## Mus musculus Pias3, E3 SUMO-protein ligase PIAS3

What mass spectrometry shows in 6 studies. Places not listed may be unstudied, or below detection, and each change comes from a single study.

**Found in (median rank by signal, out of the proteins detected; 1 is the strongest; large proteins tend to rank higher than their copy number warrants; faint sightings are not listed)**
retina	rank 4000 of 6100 (3 studies, 3800 to 4600)
testis	rank 5500 of 8900 (2 studies, 5000 to 6000)

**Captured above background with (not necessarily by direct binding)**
anti-HA pull-downs from mouse B3 pre-B cells; HA-IKZF1 wild-type pull-down vs control cells pull-down: quantified only in IKZF1 wild type (n=3)